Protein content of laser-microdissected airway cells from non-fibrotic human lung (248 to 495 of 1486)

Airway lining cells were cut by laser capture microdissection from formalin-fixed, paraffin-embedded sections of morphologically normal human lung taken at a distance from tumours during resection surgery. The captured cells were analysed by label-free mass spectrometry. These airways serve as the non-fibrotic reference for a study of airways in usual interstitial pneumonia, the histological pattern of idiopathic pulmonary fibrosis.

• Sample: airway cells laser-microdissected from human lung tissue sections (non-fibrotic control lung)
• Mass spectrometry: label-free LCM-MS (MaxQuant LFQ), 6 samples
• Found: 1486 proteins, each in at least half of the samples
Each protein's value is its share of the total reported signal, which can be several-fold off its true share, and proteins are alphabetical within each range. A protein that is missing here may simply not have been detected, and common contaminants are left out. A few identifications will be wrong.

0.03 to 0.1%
Putative protein-lysine deacylase ABHD14B (ABHD14B) [Q96IU4]; Acetyl-CoA acetyltransferase, mitochondrial (ACAT1) [P24752]; Aconitate hydratase, mitochondrial (ACO2) [Q99798]; Aldo-keto reductase family 1 member A1 (AKR1A1) [P14550]; Aldo-keto reductase family 1 member C1 (AKR1C1) [Q04828]; Aldehyde dehydrogenase, mitochondrial (ALDH2) [P05091]; Acidic leucine-rich nuclear phosphoprotein 32 family member A (ANP32A) [P39687]; DNA repair nuclease/redox regulator APEX1 (APEX1) [P27695]; Apolipoprotein A-I (APOA1) [P02647]; ADP-ribosylation factor 1 (ARF1/ARF3) [P84077]; ADP-ribosylation factor 4 (ARF4) [P18085]; Rho GDP-dissociation inhibitor 1 (ARHGDIA) [P52565]; Actin-related protein 2/3 complex subunit 3 (ARPC3) [O15145]; Actin-related protein 2/3 complex subunit 4 (ARPC4) [P59998]; Acid ceramidase (ASAH1) [Q13510]; Sodium/potassium-transporting ATPase subunit alpha-1 (ATP1A1) [P05023]; Sarcoplasmic/endoplasmic reticulum calcium ATPase 2 (ATP2A2) [P16615]; ATP synthase peripheral stalk subunit OSCP, mitochondrial (ATP5PO) [P48047]; Brain acid soluble protein 1 (BASP1) [P80723]; Uncharacterized protein C1orf87 (C1orf87) [Q8N0U7]; Macrophage-capping protein (CAPG) [P40121].
Calpain-1 catalytic subunit (CAPN1) [P07384]; Calpain-2 catalytic subunit (CAPN2) [P17655]; Calpain small subunit 1 (CAPNS1) [P04632]; F-actin-capping protein subunit alpha-1 (CAPZA1) [P52907]; F-actin-capping protein subunit beta (CAPZB) [P47756]; Calpastatin (CAST) [P20810]; T-complex protein 1 subunit beta (CCT2) [P78371]; T-complex protein 1 subunit delta (CCT4) [P50991]; T-complex protein 1 subunit zeta (CCT6A) [P40227]; T-complex protein 1 subunit eta (CCT7) [Q99832]; T-complex protein 1 subunit theta (CCT8) [P50990]; Cadherin-1 (CDH1) [P12830]; Chloride intracellular channel protein 1 (CLIC1) [O00299]; Clathrin light chain A (CLTA) [P09496]; Cytochrome c oxidase subunit 5B, mitochondrial (COX5B) [P10606]; Cytochrome c oxidase subunit 6C (COX6C) [P09669]; Catenin beta-1 (CTNNB1) [P35222]; Catenin delta-1 (CTNND1) [O60716]; Aspartate--tRNA ligase, cytoplasmic (DARS1) [P14868]; Neutrophil defensin 3 (DEFA3/DEFA1) [P59666]; ATP-dependent RNA helicase A (DHX9) [Q08211].
Dynein axonemal heavy chain 5 (DNAH5) [Q8TE73]; Destrin (DSTN) [P60981]; Cytoplasmic dynein 1 heavy chain 1 (DYNC1H1) [Q14204]; Ethylmalonyl-CoA decarboxylase (ECHDC1) [Q9NTX5]; Elongation factor 1-delta (EEF1D) [P29692]; Elongation factor 1-gamma (EEF1G) [P26641]; Eukaryotic translation initiation factor 5A-1 (EIF5A/EIF5AL1/EIF5A2) [P63241]; Emerin (EMD) [P50402]; Epiplakin (EPPK1) [P58107]; Protein FAM98B (FAM98B) [Q52LJ0]; Filamin-A (FLNA) [P21333]; Rab GDP dissociation inhibitor beta (GDI2) [P50395]; Glutamate dehydrogenase 1, mitochondrial (GLUD1/GLUD2) [P00367]; Guanine nucleotide-binding protein G(i) subunit alpha-2 (GNAI2) [P04899]; Guanine nucleotide-binding protein G(I)/G(S)/G(T) subunit beta-1 (GNB1) [P62873]; Guanine nucleotide-binding protein G(I)/G(S)/G(T) subunit beta-2 (GNB2) [P62879]; Aspartate aminotransferase, cytoplasmic (GOT1) [P17174]; Aspartate aminotransferase, mitochondrial (GOT2) [P00505]; Glucose-6-phosphate isomerase (GPI) [P06744]; Histone H1.10 (H1-10) [Q92522]; Histone H2A.V (H2AZ2/H2AZ1) [Q71UI9].
Adenosine 5'-monophosphoramidase HINT1 (HINT1) [P49773]; Hexokinase-1 (HK1) [P19367]; HLA class I histocompatibility antigen, A alpha chain (HLA-A) [P04439]; HLA class II histocompatibility antigen, DRB1 beta chain (HLA-DRB1) [P01911]; High mobility group protein B3 (HMGB3) [O15347]; Heterogeneous nuclear ribonucleoprotein H (HNRNPH1) [P31943]; Heterogeneous nuclear ribonucleoprotein L (HNRNPL) [P14866]; Heterochromatin protein 1-binding protein 3 (HP1BP3) [Q5SSJ5]; Heat shock protein 105 kDa (HSPH1) [Q92598]; Isocitrate dehydrogenase [NADP] cytoplasmic (IDH1) [O75874]; Immunoglobulin heavy constant gamma 2 (IGHG2) [P01859]; Immunoglobulin heavy constant gamma 3 (IGHG3) [P01860]; Immunoglobulin kappa constant (IGKC) [P01834]; Integrin alpha-3 (ITGA3) [P26006]; LIM domain only protein 7 (LMO7) [Q8WWI1]; Latent-transforming growth factor beta-binding protein 2 (LTBP2) [Q14767]; Malate dehydrogenase, cytoplasmic (MDH1) [P40925]; Myeloid leukemia factor 2 (MLF2) [Q15773]; Cytochrome c oxidase subunit 2 (MT-CO2) [P00403]; Major vault protein (MVP) [Q14764]; Myosin regulatory light chain 12A (MYL12A/MYL12B) [P19105].
N-acetylneuraminate-9-phosphate synthase (NANS) [Q9NR45]; Omega-amidase NIT2 (NIT2) [Q9NQR4]; Nuclear ubiquitous casein and cyclin-dependent kinase substrate 1 (NUCKS1) [Q9H1E3]; Nuclear migration protein nudC (NUDC) [Q9Y266]; Nuclear mitotic apparatus protein 1 (NUMA1) [Q14980]; Outer dynein arm-docking complex subunit 4 (ODAD4) [Q96NG3]; Polyadenylate-binding protein 1 (PABPC1) [P11940]; Bifunctional phosphoribosylaminoimidazole carboxylase/phosphoribosylaminoimidazole succinocarboxamide synthetase (PAICS) [P22234]; Poly(rC)-binding protein 2 (PCBP2) [Q15366]; Programmed cell death 6-interacting protein (PDCD6IP) [Q8WUM4]; Protein disulfide-isomerase A4 (PDIA4) [P13667]; PDZ and LIM domain protein 1 (PDLIM1) [O00151]; Profilin-1 (PFN1) [P07737]; Phosphoglycerate mutase 1 (PGAM1) [P18669]; Prohibitin 1 (PHB1) [P35232]; Prohibitin-2 (PHB2) [Q99623]; POTE ankyrin domain family member E (POTEE/POTEI/POTEF/…) [Q6S8J3]; Peptidyl-prolyl cis-trans isomerase B (PPIB) [P23284]; Periplakin (PPL) [O60437]; cAMP-dependent protein kinase type II-alpha regulatory subunit (PRKAR2A) [P13861]; Glucosidase 2 subunit beta (PRKCSH) [P14314].
Proteasome subunit alpha type-1 (PSMA1) [P25786]; Proteasome subunit beta type-6 (PSMB6) [P28072]; 26S proteasome regulatory subunit 7 (PSMC2) [P35998]; Polypyrimidine tract-binding protein 1 (PTBP1) [P26599]; Prostaglandin E synthase 3 (PTGES3) [Q15185]; Ras-related protein Rab-1B (RAB1B) [Q9H0U4]; Ras-related C3 botulinum toxin substrate 1 (RAC1/RAC3) [P63000]; Small ribosomal subunit protein RACK1 (RACK1) [P63244]; RNA-binding protein Raly (RALY) [Q9UKM9]; RNA-binding protein 14 (RBM14) [Q96PK6]; RNA-binding protein 3 (RBM3) [P98179]; Transforming protein RhoA (RHOA) [P61586]; Large ribosomal subunit protein uL5 (RPL11) [P62913]; Large ribosomal subunit protein uL11 (RPL12) [P30050]; Large ribosomal subunit protein eL18 (RPL18) [Q07020]; Large ribosomal subunit protein eL22 (RPL22) [P35268]; Large ribosomal subunit protein uL14 (RPL23) [P62829]; Large ribosomal subunit protein uL23 (RPL23A) [P62750]; Large ribosomal subunit protein eL24 (RPL24) [P83731]; Large ribosomal subunit protein uL15 (RPL27A) [P46776]; Large ribosomal subunit protein uL29 (RPL35) [P42766].
Large ribosomal subunit protein eL33 (RPL35A) [P18077]; Large ribosomal subunit protein eL8 (RPL7A) [P62424]; Large ribosomal subunit protein uL10 (RPLP0/RPLP0P6) [P05388]; Dolichyl-diphosphooligosaccharide--protein glycosyltransferase subunit 1 (RPN1) [P04843]; Small ribosomal subunit protein eS10 (RPS10) [P46783]; Small ribosomal subunit protein uS17 (RPS11) [P62280]; Small ribosomal subunit protein eS12 (RPS12) [P25398]; Small ribosomal subunit protein uS15 (RPS13) [P62277]; Small ribosomal subunit protein uS11 (RPS14) [P62263]; Small ribosomal subunit protein eS25 (RPS25) [P62851]; Small ribosomal subunit protein eS28 (RPS28) [P62857]; Small ribosomal subunit protein uS3 (RPS3) [P23396]; Small ribosomal subunit protein eS1 (RPS3A) [P61247]; Small ribosomal subunit protein uS7 (RPS5) [P46782]; Radial spoke head protein 4 homolog A (RSPH4A) [Q5TD94]; RuvB-like 1 (RUVBL1) [Q9Y265]; Protein S100-A4 (S100A4) [P26447]; Lysosome membrane protein 2 (SCARB2) [Q14108]; Succinate dehydrogenase [ubiquinone] flavoprotein subunit, mitochondrial (SDHA) [P31040]; Septin-9 (SEPTIN9) [Q9UHD8]; SERPINE1 mRNA-binding protein 1 (SERBP1) [Q8NC51].
Leukocyte elastase inhibitor (SERPINB1) [P30740]; Splicing factor 3A subunit 1 (SF3A1) [Q15459]; Splicing factor 3B subunit 2 (SF3B2) [Q13435]; Solute carrier family 25 member 3 (SLC25A3) [Q00325]; Staphylococcal nuclease domain-containing protein 1 (SND1) [Q7KZF4]; Small nuclear ribonucleoprotein Sm D2 (SNRPD2) [P62316]; Small nuclear ribonucleoprotein Sm D3 (SNRPD3) [P62318]; Sorbitol dehydrogenase (SORD) [Q00796]; Sperm acrosome-associated protein 9 (SPACA9) [Q96E40]; Sperm-associated antigen 6 (SPAG6) [O75602]; Serine/arginine repetitive matrix protein 2 (SRRM2) [Q9UQ35]; Hsc70-interacting protein (ST13/ST13P5/ST13P4) [P50502]; Transmembrane protein 231 (TMEM231) [Q9H6L2]; Lamina-associated polypeptide 2, isoform alpha (TMPO) [P42166]; Tripeptidyl-peptidase 1 (TPP1) [O14773]; Tryptase alpha/beta-1 (TPSAB1/TPSB2) [Q15661]; Ubiquitin-conjugating enzyme E2 N (UBE2N/UBE2NL) [P61088]; Ubiquitin-conjugating enzyme E2 variant 2 (UBE2V2) [Q15819]; Ubiquitin-fold modifier-conjugating enzyme 1 (UFC1) [Q9Y3C8]; Cytochrome b-c1 complex subunit 1, mitochondrial (UQCRC1) [P31930]; Vinculin (VCL) [P18206].
Transitional endoplasmic reticulum ATPase (VCP) [P55072]; Tryptophan--tRNA ligase, cytoplasmic (WARS1) [P23381]; X-ray repair cross-complementing protein 5 (XRCC5) [P13010]; 14-3-3 protein gamma (YWHAG) [P61981].

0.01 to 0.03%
Complex I assembly factor ACAD9, mitochondrial (ACAD9) [Q9H845]; Aflatoxin B1 aldehyde reductase member 2 (AKR7A2) [O43488]; Annexin A7 (ANXA7) [P20073]; Sodium/potassium-transporting ATPase subunit beta-1 (ATP1B1) [P05026]; ATPase inhibitor, mitochondrial (ATP5IF1) [Q9UII2]; Carbonic anhydrase 1 (CA1) [P00915]; CD9 antigen (CD9) [P21926]; Liver carboxylesterase 1 (CES1) [P23141]; Chromatin target of PRMT1 protein (CHTOP) [Q9Y3Y2]; Clusterin (CLU) [P10909]; Collagen alpha-1(VI) chain (COL6A1) [P12109]; Cysteine-rich protein 2 (CRIP2) [P52943]; Dolichyl-diphosphooligosaccharide--protein glycosyltransferase 48 kDa subunit (DDOST) [P39656]; ATP-dependent RNA helicase DDX1 (DDX1) [Q92499]; Diablo IAP-binding mitochondrial protein (DIABLO) [Q9NR28]; Dynein axonemal heavy chain 1 (DNAH1) [Q9P2D7]; Desmoplakin (DSP) [P15924]; EH domain-containing protein 4 (EHD4) [Q9H223]; Eukaryotic translation initiation factor 4B (EIF4B) [P23588]; Endoplasmic reticulum resident protein 44 (ERP44) [Q9BS26]; Flotillin-1 (FLOT1) [O75955]; Hydroxyacyl-coenzyme A dehydrogenase, mitochondrial (HADH) [Q16836]; High mobility group protein B2 (HMGB2) [P26583]; Non-histone chromosomal protein HMG-14 (HMGN1) [P05114]; High mobility group nucleosome-binding domain-containing protein 3 (HMGN3/HMGN2) [Q15651]; Heterogeneous nuclear ribonucleoprotein D-like (HNRNPDL) [O14979]; Heterogeneous nuclear ribonucleoprotein H3 (HNRNPH3) [P31942]; Haptoglobin (HP) [P00738]; 3-hydroxyacyl-CoA dehydrogenase type-2 (HSD17B10) [Q99714].
MICOS complex subunit MIC60 (IMMT) [Q16891]; Junction plakoglobin (JUP) [P14923]; LIM and SH3 domain protein 1 (LASP1) [Q14847]; L-lactate dehydrogenase A chain (LDHA) [P00338]; Protein ERGIC-53 (LMAN1) [P49257]; Amine oxidase [flavin-containing] B (MAOB) [P27338]; Microtubule-associated protein 1A (MAP1A) [P78559]; Microtubule-associated protein 4 (MAP4) [P27816]; Large ribosomal subunit protein mL38 (MRPL38) [Q96DV4]; Nucleosome assembly protein 1-like 4 (NAP1L4) [Q99733]; Proliferation-associated protein 2G4 (PA2G4) [Q9UQ80]; Pterin-4-alpha-carbinolamine dehydratase (PCBD1) [P61457]; Profilin-2 (PFN2) [P35080]; 6-phosphogluconate dehydrogenase, decarboxylating (PGD) [P52209]; Polymeric immunoglobulin receptor (PIGR) [P01833]; Thioredoxin-dependent peroxide reductase, mitochondrial (PRDX3) [P30048]; Ras-related protein Rab-10 (RAB10) [P61026]; Ras-related protein Rab-7a (RAB7A) [P51149]; Regulator of chromosome condensation (RCC1) [P18754]; Large ribosomal subunit protein uL13 (RPL13A) [P40429]; Large ribosomal subunit protein uL18 (RPL5) [P46777]; Large ribosomal subunit protein uL6 (RPL9) [P32969]; Small ribosomal subunit protein uS10 (RPS20) [P60866]; Small ribosomal subunit protein eS21 (RPS21) [P63220]; Small ribosomal subunit protein eS24 (RPS24) [P62847]; Small ribosomal subunit protein eS26 (RPS26/RPS26P11) [P62854]; Ribosome-binding protein 1 (RRBP1) [Q9P2E9]; Radial spoke head 1 homolog (RSPH1) [Q8WYR4]; Radial spoke head protein 9 homolog (RSPH9) [Q9H1X1].
SAP domain-containing ribonucleoprotein (SARNP) [P82979]; Vesicle-trafficking protein SEC22b (SEC22B) [O75396]; Serpin B6 (SERPINB6) [P35237]; Splicing factor 3A subunit 2 (SF3A2) [Q15428]; Mitochondrial adenyl nucleotide antiporter SLC25A24 (SLC25A24) [Q6NUK1]; Small nuclear ribonucleoprotein E (SNRPE) [P62304]; Superoxide dismutase [Mn], mitochondrial (SOD2) [P04179]; Mitochondria-eating protein (SPATA18) [Q8TC71]; Inactive C-alpha-formylglycine-generating enzyme 2 (SUMF2) [Q8NBJ7]; Tektin-2 (TEKT2) [Q9UIF3]; Transmembrane protein 205 (TMEM205) [Q6UW68]; Thiol S-methyltransferase TMT1A (TMT1A) [Q9H8H3]; Heat shock protein 75 kDa, mitochondrial (TRAP1) [Q12931]; Transcription intermediary factor 1-beta (TRIM28) [Q13263]; SUMO-conjugating enzyme UBC9 (UBE2I) [P63279]; Non-selective voltage-gated ion channel VDAC1 (VDAC1) [P21796]; Vacuolar protein sorting-associated protein 35 (VPS35) [Q96QK1]; WD repeat-containing protein 1 (WDR1) [O75083].